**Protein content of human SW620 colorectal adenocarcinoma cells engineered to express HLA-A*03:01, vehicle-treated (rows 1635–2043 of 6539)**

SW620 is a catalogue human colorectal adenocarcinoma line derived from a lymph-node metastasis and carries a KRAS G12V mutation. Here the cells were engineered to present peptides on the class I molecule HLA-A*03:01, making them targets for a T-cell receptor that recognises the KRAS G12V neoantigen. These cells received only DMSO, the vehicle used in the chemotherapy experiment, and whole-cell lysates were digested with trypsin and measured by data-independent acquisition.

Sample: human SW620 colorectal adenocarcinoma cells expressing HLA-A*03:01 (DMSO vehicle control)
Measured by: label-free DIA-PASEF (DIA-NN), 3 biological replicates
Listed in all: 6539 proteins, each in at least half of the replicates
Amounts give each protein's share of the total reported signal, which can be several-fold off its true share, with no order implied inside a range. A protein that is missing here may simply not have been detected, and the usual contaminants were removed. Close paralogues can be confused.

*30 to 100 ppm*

| gene name | name |
| --- | --- |
| AAAS | Aladin |
| ABCB7 | Iron-sulfur clusters transporter ABCB7, mitochondrial |
| ABCD3 | ATP-binding cassette sub-family D member 3 |
| ABHD10 | Palmitoyl-protein thioesterase ABHD10, mitochondrial |
| ABI1 | Abl interactor 1 |
| ACAA1 | 3-ketoacyl-CoA thiolase, peroxisomal |
| ACOT1 | Acyl-coenzyme A thioesterase 1 |
| ACOT13 | Acyl-coenzyme A thioesterase 13 |
| ACSL3 | Fatty acid CoA ligase Acsl3 |
| ADA | Adenosine deaminase |
| ADAM9 | Disintegrin and metalloproteinase domain-containing protein 9 |
| ADI1 | Acireductone dioxygenase |
| ADISSP | Adipose-secreted signaling protein |
| ADNP | Activity-dependent neuroprotector homeobox protein |
| AGPS | Alkyldihydroxyacetonephosphate synthase, peroxisomal |
| AHCYL1 | S-adenosylhomocysteine hydrolase-like protein 1 |
| AIFM2 | Ferroptosis suppressor protein 1 |
| AK3 | GTP:AMP phosphotransferase AK3, mitochondrial |
| AK6 | Adenylate kinase isoenzyme 6 |
| ALDH4A1 | Delta-1-pyrroline-5-carboxylate dehydrogenase, mitochondrial |
| ALKBH3 | Alpha-ketoglutarate-dependent dioxygenase alkB homolog 3 |
| AP1B1 | AP-1 complex subunit beta-1 |
| AP1S1 | AP-1 complex subunit sigma-1A |
| AP2M1 | AP-2 complex subunit mu |
| AP3B1 | AP-3 complex subunit beta-1 |
| ARFGAP2 | ADP-ribosylation factor GTPase-activating protein 2 |
| ARFGEF2 | Brefeldin A-inhibited guanine nucleotide-exchange protein 2 |
| ARHGAP1 | Rho GTPase-activating protein 1 |
| ARHGEF2 | Rho guanine nucleotide exchange factor 2 |
| ARL6IP4 | ADP-ribosylation factor-like protein 6-interacting protein 4 |
| ARPC1A | Actin-related protein 2/3 complex subunit 1A |
| ATF1 | Cyclic AMP-dependent transcription factor ATF-1 |
| ATP5ME | ATP synthase F(0) complex subunit e, mitochondrial |
| ATP5PD | ATP synthase peripheral stalk subunit d, mitochondrial |
| AVL9 | Late secretory pathway protein AVL9 homolog |
| BANF1 | Barrier-to-autointegration factor |
| BAZ1B | Tyrosine-protein kinase BAZ1B |
| BCL7B | B-cell CLL/lymphoma 7 protein family member B |
| BDH1 | D-beta-hydroxybutyrate dehydrogenase, mitochondrial |
| BOP1 | Ribosome biogenesis protein BOP1 |
| BRI3BP | BRI3-binding protein |
| BYSL | Bystin |
| C8orf33 | UPF0488 protein C8orf33 |
| CALD1 | Caldesmon |
| CAPG | Macrophage-capping protein |
| CARM1 | Histone-arginine methyltransferase CARM1 |
| CARS2 | Probable cysteine--tRNA ligase, mitochondrial |
| CASP3 | Caspase-3 |
| CAV1 | Caveolin-1 |
| CAVIN2 | Caveolae-associated protein 2 |
| CCDC124 | Coiled-coil domain-containing protein 124 |
| CCDC47 | PAT complex subunit CCDC47 |
| CCDC6 | Coiled-coil domain-containing protein 6 |
| CDC123 | Translation initiation factor eIF2 assembly protein |
| CDK9 | Cyclin-dependent kinase 9 |
| CDKN2A | Tumor suppressor ARF |
| CERS2 | Ceramide synthase 2 |
| CGGBP1 | CGG triplet repeat-binding protein 1 |
| CHMP1B | Charged multivesicular body protein 1b |
| CHRAC1 | Chromatin accessibility complex protein 1 |
| CHTOP | Chromatin target of PRMT1 protein |
| CIP2A | Protein CIP2A |
| CLDN3 | Claudin-3 |
| CLINT1 | Clathrin interactor 1 |
| CLPX | ATP-dependent clpX-like chaperone, mitochondrial |
| CLTA | Clathrin light chain A |
| CNBP | CCHC-type zinc finger nucleic acid binding protein |
| CNOT1 | CCR4-NOT transcription complex subunit 1 |
| CNOT7 | CCR4-NOT transcription complex subunit 7 |
| COASY | Bifunctional coenzyme A synthase |
| COG3 | Conserved oligomeric Golgi complex subunit 3 |
| COLGALT1 | Procollagen galactosyltransferase 1 |
| COPS4 | COP9 signalosome complex subunit 4 |
| COPS6 | COP9 signalosome complex subunit 6 |
| COX5A | Cytochrome c oxidase subunit 5A, mitochondrial |
| CPSF3 | Cleavage and polyadenylation specificity factor subunit 3 |
| CRK | Adapter molecule crk |
| CSK | Tyrosine-protein kinase CSK |
| CSRP1 | Cysteine and glycine-rich protein 1 |
| CSTF2 | Cleavage stimulation factor subunit 2 |
| CSTF3 | Cleavage stimulation factor subunit 3 |
| CTSB | Cathepsin B |
| CUL1 | Cullin-1 |
| CUL5 | Cullin-5 |
| CXorf38 | Uncharacterized protein CXorf38 |
| CYC1 | Cytochrome c1, heme protein, mitochondrial |
| CYFIP1 | Cytoplasmic FMR1-interacting protein 1 |
| DARS2 | Aspartate--tRNA ligase, mitochondrial |
| DBT | Lipoamide acyltransferase component of branched-chain alpha-keto acid dehydrogenase complex, mitochondrial |
| DCTN1 | Dynactin subunit 1 |
| DCTN2 | Dynactin subunit 2 |
| DCUN1D5 | DCN1-like protein 5 |
| DDRGK1 | DDRGK domain-containing protein 1 |
| DDX20 | Probable ATP-dependent RNA helicase DDX20 |
| DDX50 | ATP-dependent RNA helicase DDX50 |
| DDX56 | Probable ATP-dependent RNA helicase DDX56 |
| DFFA | DNA fragmentation factor subunit alpha |
| DHX38 | Pre-mRNA-splicing factor ATP-dependent RNA helicase PRP16 |
| DIAPH1 | Protein diaphanous homolog 1 |
| DIDO1 | Death-inducer obliterator 1 |
| DIMT1 | Dimethyladenosine transferase |
| DNAJA3 | DnaJ homolog subfamily A member 3, mitochondrial |
| DNM3 | Dynamin-3 |
| DR1 | Protein Dr1 |
| DUS3L | tRNA-dihydrouridine(47) synthase [NAD(P)(+)]-like |
| EHD1 | EH domain-containing protein 1 |
| EIF2B5 | Translation initiation factor eIF2B subunit epsilon |
| EIF4A2 | Eukaryotic initiation factor 4A-II |
| ELAC2 | Zinc phosphodiesterase ELAC protein 2 |
| EMD | Emerin |
| ENO2 | Gamma-enolase |
| ERLIN2 | Erlin-2 |
| EXOSC9 | Exosome complex component RRP45 |
| FAHD2A | Oxaloacetate tautomerase FAHD2A, mitochondrial |
| FAM98A | Protein FAM98A |
| FIP1L1 | Pre-mRNA 3'-end-processing factor FIP1 |
| FKBP5 | Peptidyl-prolyl cis-trans isomerase FKBP5 |
| FKBP8 | Peptidyl-prolyl cis-trans isomerase FKBP8 |
| FRG1 | Protein FRG1 |
| GADD45GIP1 | Large ribosomal subunit protein mL64 |
| GAMT | Guanidinoacetate N-methyltransferase |
| GCDH | Glutaryl-CoA dehydrogenase, mitochondrial |
| GCLC | Glutamate--cysteine ligase catalytic subunit |
| GET4 | Golgi to ER traffic protein 4 homolog |
| GLG1 | Golgi apparatus protein 1 |
| GLUL | Glutamine synthetase |
| GOLGA2 | Golgin subfamily A member 2 |
| GORASP2 | Golgi reassembly-stacking protein 2 |
| GPD2 | Glycerol-3-phosphate dehydrogenase, mitochondrial |
| GPKOW | G-patch domain and KOW motifs-containing protein |
| GRHPR | Glyoxylate reductase/hydroxypyruvate reductase |
| GRIPAP1 | GRIP1-associated protein 1 |
| GRK2 | Beta-adrenergic receptor kinase 1 |
| HDHD5 | Haloacid dehalogenase-like hydrolase domain-containing 5 |
| HEATR3 | HEAT repeat-containing protein 3 |
| HEBP1 | Heme-binding protein 1 |
| HECTD1 | E3 ubiquitin-protein ligase HECTD1 |
| HEXA | Beta-hexosaminidase subunit alpha |
| HEXB | Beta-hexosaminidase subunit beta |
| HIBADH | 3-hydroxyisobutyrate dehydrogenase, mitochondrial |
| HIBCH | 3-hydroxyisobutyryl-CoA hydrolase, mitochondrial |
| HIKESHI | Protein Hikeshi |
| HMBS | Porphobilinogen deaminase |
| HNRNPLL | Heterogeneous nuclear ribonucleoprotein L-like |
| HSP90AA2P | Heat shock protein HSP 90-alpha A2 |
| HSPA4L | Heat shock 70 kDa protein 4L |
| HTATSF1 | 17S U2 SnRNP complex component HTATSF1 |
| IDH3B | Isocitrate dehydrogenase [NAD] subunit beta, mitochondrial |
| IGBP1 | Immunoglobulin-binding protein 1 |
| IGF2BP3 | Insulin-like growth factor 2 mRNA-binding protein 3 |
| ILK | Scaffold protein ILK |
| IMP3 | U3 small nucleolar ribonucleoprotein protein IMP3 |
| IPO9 | Importin-9 |
| IRF2BP2 | Interferon regulatory factor 2-binding protein 2 |
| ISG15 | Ubiquitin-like protein ISG15 |
| ISOC1 | Isochorismatase domain-containing protein 1 |
| ITGB4 | Integrin beta-4 |
| IVD | Isovaleryl-CoA dehydrogenase, mitochondrial |
| KDM1A | Lysine-specific histone demethylase 1A |
| KIF2A | Kinesin-like protein KIF2A |
| KIF4A | Chromosome-associated kinesin KIF4A |
| KIFBP | KIF-binding protein |
| KLC1 | Kinesin light chain 1 |
| KPNA1 | Importin subunit alpha-5 |
| KTI12 | Protein KTI12 homolog |
| LACTB2 | Endoribonuclease LACTB2 |
| LARS2 | Leucine--tRNA ligase, mitochondrial |
| LAS1L | Ribosomal biogenesis protein LAS1L |
| LIN7C | Protein lin-7 homolog C |
| LLGL2 | LLGL scribble cell polarity complex component 2 |
| LLPH | Protein LLP homolog |
| LSG1 | Large subunit GTPase 1 homolog |
| LYN | Tyrosine-protein kinase Lyn |
| MACF1 | Microtubule-actin cross-linking factor 1, isoforms 1/2/3/4/5 |
| MAGI1 | Membrane-associated guanylate kinase, WW and PDZ domain-containing protein 1 |
| MAK16 | Protein MAK16 homolog |
| MAP2K1 | Dual specificity mitogen-activated protein kinase kinase 1 |
| MARCKS | Myristoylated alanine-rich C-kinase substrate |
| MBD3 | Methyl-CpG-binding domain protein 3 |
| MCAM | Cell surface glycoprotein MUC18 |
| ME2 | NAD-dependent malic enzyme, mitochondrial |
| MEMO1 | Protein MEMO1 |
| METTL13 | eEF1A lysine and N-terminal methyltransferase |
| MICOS13 | MICOS complex subunit MIC13 |
| MISP | Mitotic interactor and substrate of PLK1 |
| MLEC | Malectin |
| MRE11 | Double-strand break repair protein MRE11 |
| MRI1 | Methylthioribose-1-phosphate isomerase |
| MRPL1 | Large ribosomal subunit protein uL1m |
| MRPL14 | Large ribosomal subunit protein uL14m |
| MRPL15 | Large ribosomal subunit protein uL15m |
| MRPL17 | Large ribosomal subunit protein bL17m |
| MRPL18 | Large ribosomal subunit protein uL18m |
| MRPL19 | Large ribosomal subunit protein bL19m |
| MRPL21 | Large ribosomal subunit protein bL21m |
| MRPL22 | Large ribosomal subunit protein uL22m |
| MRPL27 | Large ribosomal subunit protein bL27m |
| MRPL3 | Large ribosomal subunit protein uL3m |
| MRPL37 | Large ribosomal subunit protein mL37 |
| MRPL38 | Large ribosomal subunit protein mL38 |
| MRPL39 | Large ribosomal subunit protein mL39 |
| MRPL4 | Large ribosomal subunit protein uL4m |
| MRPL45 | Large ribosomal subunit protein mL45 |
| MRPL46 | Large ribosomal subunit protein mL46 |
| MRPL47 | Large ribosomal subunit protein uL29m |
| MRPL53 | Large ribosomal subunit protein mL53 |
| MRPS10 | Small ribosomal subunit protein uS10m |
| MRPS18A | Large ribosomal subunit protein mL66 |
| MRPS2 | Small ribosomal subunit protein uS2m |
| MRPS25 | Small ribosomal subunit protein mS25 |
| MRPS26 | Small ribosomal subunit protein mS26 |
| MRPS6 | Small ribosomal subunit protein bS6m |
| MT-ND2 | NADH-ubiquinone oxidoreductase chain 2 |
| MTPN | Myotrophin |
| MTX2 | Metaxin-2 |
| MVP | Major vault protein |
| MYO9B | Unconventional myosin-IXb |
| NAA25 | N-alpha-acetyltransferase 25, NatB auxiliary subunit |
| NAE1 | NEDD8-activating enzyme E1 regulatory subunit |
| NCAPH | Condensin complex subunit 2 |
| NCBP2 | Nuclear cap-binding protein subunit 2 |
| NCKAP1 | Nck-associated protein 1 |
| NCSTN | Nicastrin |
| NDUFAF3 | NADH dehydrogenase [ubiquinone] 1 alpha subcomplex assembly factor 3 |
| NDUFB5 | NADH dehydrogenase [ubiquinone] 1 beta subcomplex subunit 5, mitochondrial |
| NDUFC2 | NADH dehydrogenase [ubiquinone] 1 subunit C2 |
| NDUFS8 | NADH dehydrogenase [ubiquinone] iron-sulfur protein 8, mitochondrial |
| NIBAN2 | Protein Niban 2 |
| NKRF | NF-kappa-B-repressing factor |
| NLN | Neurolysin, mitochondrial |
| NOL7 | U3 small nucleolar RNA-associated protein NOL7 |
| NPC1 | NPC intracellular cholesterol transporter 1 |
| NSDHL | Sterol-4-alpha-carboxylate 3-dehydrogenase, decarboxylating |
| NSF | Vesicle-fusing ATPase |
| NSUN5 | 28S rRNA (cytosine-C(5))-methyltransferase |
| NT5C3A | Cytosolic 5'-nucleotidase 3A |
| NUDCD1 | NudC domain-containing protein 1 |
| NUMA1 | Nuclear mitotic apparatus protein 1 |
| NUP107 | Nuclear pore complex protein Nup107 |
| NUP155 | Nuclear pore complex protein Nup155 |
| NUP160 | Nuclear pore complex protein Nup160 |
| NUP50 | Nuclear pore complex protein Nup50 |
| NUP88 | Nuclear pore complex protein Nup88 |
| NXF1 | Nuclear RNA export factor 1 |
| OCIAD1 | OCIA domain-containing protein 1 |
| OCIAD2 | OCIA domain-containing protein 2 |
| ORC5 | Origin recognition complex subunit 5 |
| OSTF1 | Osteoclast-stimulating factor 1 |
| OTUD5 | OTU domain-containing protein 5 |
| P3H1 | Prolyl 3-hydroxylase 1 |
| PAK1IP1 | p21-activated protein kinase-interacting protein 1 |
| PALS2 | Protein PALS2 |
| PBRM1 | Protein polybromo-1 |
| PCID2 | PCI domain-containing protein 2 |
| PCYT1A | Choline-phosphate cytidylyltransferase A |
| PDCD11 | Protein RRP5 homolog |
| PDCD4 | Programmed cell death protein 4 |
| PDCL3 | Phosducin-like protein 3 |
| PDE12 | 2',5'-phosphodiesterase 12 |
| PDLIM1 | PDZ and LIM domain protein 1 |
| PGM2 | Phosphopentomutase |
| PICALM | Phosphatidylinositol-binding clathrin assembly protein |
| PIR | Pirin |
| PLAA | Phospholipase A-2-activating protein |
| PLIN2 | Perilipin-2 |
| PLOD3 | Multifunctional procollagen lysine hydroxylase and glycosyltransferase LH3 |
| PLP1 | Myelin proteolipid protein |
| PLPBP | Pyridoxal phosphate homeostasis protein |
| PNO1 | RNA-binding protein PNO1 |
| POLDIP2 | Polymerase delta-interacting protein 2 |
| POLE3 | DNA polymerase epsilon subunit 3 |
| POLR2K | DNA-directed RNA polymerases I, II, and III subunit RPABC4 |
| POLR3B | DNA-directed RNA polymerase III subunit RPC2 |
| POR | NADPH--cytochrome P450 reductase |
| PPAN | Suppressor of SWI4 1 homolog |
| PPFIA1 | Liprin-alpha-1 |
| PPIL1 | Peptidyl-prolyl cis-trans isomerase-like 1 |
| PPP1CC | Serine/threonine-protein phosphatase PP1-gamma catalytic subunit |
| PPP1R10 | Serine/threonine-protein phosphatase 1 regulatory subunit 10 |
| PPP2CA | Serine/threonine-protein phosphatase 2A catalytic subunit alpha isoform |
| PPP2R5D | Serine/threonine-protein phosphatase 2A 56 kDa regulatory subunit delta isoform |
| PPP6R3 | Serine/threonine-protein phosphatase 6 regulatory subunit 3 |
| PRAF2 | PRA1 family protein 2 |
| PRIM1 | DNA primase small subunit |
| PRKAR2A | cAMP-dependent protein kinase type II-alpha regulatory subunit |
| PROX1 | Prospero homeobox protein 1 |
| PRPF3 | U4/U6 small nuclear ribonucleoprotein Prp3 |
| PRPF31 | U4/U6 small nuclear ribonucleoprotein Prp31 |
| PRPSAP1 | Phosphoribosyl pyrophosphate synthase-associated protein 1 |
| PSMF1 | Proteasome inhibitor PI31 subunit |
| PSMG2 | Proteasome assembly chaperone 2 |
| PSMG3 | Proteasome assembly chaperone 3 |
| PTTG1IP | Pituitary tumor-transforming gene 1 protein-interacting protein |
| PUS1 | Pseudouridylate synthase 1 homolog |
| PWP2 | Periodic tryptophan protein 2 homolog |
| QNG1 | Queuosine 5'-phosphate N-glycosylase/hydrolase |
| RAB22A | Ras-related protein Rab-22A |
| RAB9A | Ras-related protein Rab-9A |
| RABL6 | Rab-like protein 6 |
| RAP2B | Ras-related protein Rap-2b |
| RBM15 | RNA-binding protein 15 |
| RBM17 | Splicing factor 45 |
| RBM26 | RNA-binding protein 26 |
| RBM42 | RNA-binding protein 42 |
| RCL1 | RNA 3'-terminal phosphate cyclase-like protein |
| RCOR1 | REST corepressor 1 |
| RDH10 | Retinol dehydrogenase 10 |
| RER1 | Protein RER1 |
| REXO2 | Oligoribonuclease, mitochondrial |
| RFC2 | Replication factor C subunit 2 |
| RHOT2 | Mitochondrial Rho GTPase 2 |
| RNMT | mRNA cap guanine-N(7) methyltransferase |
| RO60 | RNA-binding protein RO60 |
| RPF2 | Ribosome production factor 2 homolog |
| RPL36AL | Ribosomal protein eL42-like |
| RPL37 | Large ribosomal subunit protein eL37 |
| RRP12 | RRP12-like protein |
| RRP9 | U3 small nucleolar RNA-interacting protein 2 |
| RSL24D1 | Probable ribosome biogenesis protein RLP24 |
| RSU1 | Ras suppressor protein 1 |
| RTF1 | RNA polymerase-associated protein RTF1 homolog |
| RTRAF | RNA transcription, translation and transport factor protein |
| S100A10 | Protein S100-A10 |
| SART1 | U4/U6.U5 tri-snRNP-associated protein 1 |
| SCARB1 | Scavenger receptor class B member 1 |
| SCD | Stearoyl-CoA desaturase |
| SCFD1 | Sec1 family domain-containing protein 1 |
| SCYL1 | N-terminal kinase-like protein |
| SDHB | Succinate dehydrogenase [ubiquinone] iron-sulfur subunit, mitochondrial |
| SEC24C | Protein transport protein Sec24C |
| SEC63 | Translocation protein SEC63 homolog |
| SERF2 | Small EDRK-rich factor 2 |
| SGTA | Small glutamine-rich tetratricopeptide repeat-containing protein alpha |
| SIGMAR1 | Sigma non-opioid intracellular receptor 1 |
| SIN3A | Paired amphipathic helix protein Sin3a |
| SKP1 | S-phase kinase-associated protein 1 |
| SLC25A1 | Tricarboxylate transport protein, mitochondrial |
| SLC25A22 | Mitochondrial glutamate carrier 1 |
| SLC25A24 | Mitochondrial adenyl nucleotide antiporter SLC25A24 |
| SLC29A1 | Equilibrative nucleoside transporter 1 |
| SLC38A1 | Sodium-coupled neutral amino acid symporter 1 |
| SLC7A1 | High affinity cationic amino acid transporter 1 |
| SMAP1 | Stromal membrane-associated protein 1 |
| SMAP2 | Stromal membrane-associated protein 2 |
| SMARCC1 | SWI/SNF complex subunit SMARCC1 |
| SMARCE1 | SWI/SNF-related matrix-associated actin-dependent regulator of chromatin subfamily E member 1 |
| SMN1 | Survival motor neuron protein |
| SNTB2 | Beta-2-syntrophin |
| SNX2 | Sorting nexin-2 |
| SNX3 | Sorting nexin-3 |
| SNX9 | Sorting nexin-9 |
| SPTLC1 | Serine palmitoyltransferase 1 |
| SRPRB | Signal recognition particle receptor subunit beta |
| SRRM1 | Serine/arginine repetitive matrix protein 1 |
| SRSF11 | Serine/arginine-rich splicing factor 11 |
| SRSF4 | Serine/arginine-rich splicing factor 4 |
| STAT1 | Signal transducer and activator of transcription 1-alpha/beta |
| STK4 | Serine/threonine-protein kinase 4 |
| STT3B | Dolichyl-diphosphooligosaccharide--protein glycosyltransferase subunit STT3B |
| STX4 | Syntaxin-4 |
| SUCLG2 | Succinate--CoA ligase [GDP-forming] subunit beta, mitochondrial |
| SUGP2 | SURP and G-patch domain-containing protein 2 |
| SYK | Tyrosine-protein kinase SYK |
| TBL1XR1 | F-box-like/WD repeat-containing protein TBL1XR1 |
| TBL2 | Transducin beta-like protein 2 |
| TDP2 | Tyrosyl-DNA phosphodiesterase 2 |
| TERF2IP | Telomeric repeat-binding factor 2-interacting protein 1 |
| THEM6 | Protein THEM6 |
| THOC3 | THO complex subunit 3 |
| TJP2 | Tight junction protein 2 |
| TMEM43 | Transmembrane protein 43 |
| TMEM97 | Sigma intracellular receptor 2 |
| TMSB4X | Thymosin beta-4 |
| TPM2 | Tropomyosin beta chain |
| TRAF5 | TNF receptor-associated factor 5 |
| TRMT112 | Multifunctional methyltransferase subunit TRM112-like protein |
| TSNAX | Translin-associated protein X |
| TSPAN3 | Tetraspanin-3 |
| TXNDC9 | Thioredoxin domain-containing protein 9 |
| UBL5 | Ubiquitin-like protein 5 |
| UCK2 | Uridine-cytidine kinase 2 |
| UFC1 | Ubiquitin-fold modifier-conjugating enzyme 1 |
| UFD1 | Ubiquitin recognition factor in ER-associated degradation protein 1 |
| UHRF1 | E3 ubiquitin-protein ligase UHRF1 |
| UQCR10 | Cytochrome b-c1 complex subunit 9 |
| UQCRQ | Cytochrome b-c1 complex subunit 8 |
| UROD | Uroporphyrinogen decarboxylase |
| UTP15 | U3 small nucleolar RNA-associated protein 15 homolog |
| UTP18 | U3 small nucleolar RNA-associated protein 18 homolog |
| UTP20 | Small subunit processome component 20 homolog |
| UTP3 | Something about silencing protein 10 |
| VCPIP1 | Deubiquitinating protein VCPIP1 |
| VKORC1L1 | Vitamin K epoxide reductase complex subunit 1-like protein 1 |
| VPS25 | Vacuolar protein-sorting-associated protein 25 |
| WDR18 | WD repeat-containing protein 18 |
| WDR3 | WD repeat-containing protein 3 |
| WDR36 | WD repeat-containing protein 36 |
| WFS1 | Wolframin |
| XIAP | E3 ubiquitin-protein ligase XIAP |
| XPO5 | Exportin-5 |
| XPO7 | Exportin-7 |
| XPOT | Exportin-T |
| YARS2 | Tyrosine--tRNA ligase, mitochondrial |
| YTHDF3 | YTH domain-containing family protein 3 |
| ZFR | Zinc finger RNA-binding protein |
| ZFYVE16 | Zinc finger FYVE domain-containing protein 16 |
| ZNF326 | DBIRD complex subunit ZNF326 |
| ZRANB2 | Zinc finger Ran-binding domain-containing protein 2 |
| ZW10 | Centromere/kinetochore protein zw10 homolog |